== Note:Similar to RSM25 Small ribosomal subunit protein mS23 (Yarrowia lipolytica (strain CLIB 122 / E 150)) (RSM25) in Yarrowia lipolytica ==

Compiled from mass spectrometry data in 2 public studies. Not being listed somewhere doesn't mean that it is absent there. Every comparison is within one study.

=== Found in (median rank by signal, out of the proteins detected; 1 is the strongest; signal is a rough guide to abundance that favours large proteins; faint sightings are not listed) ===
• cultured cells: no. 1200 of 4300 (2 studies, 730 to 1600)

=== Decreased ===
• 29 h vs 8 h [Yarrowia lipolytica W29 cells in a time-course culture]: 1.7× (n=2)
• 50 h vs 8 h [Yarrowia lipolytica W29 cells in a time-course culture]: 2.3× (n=3)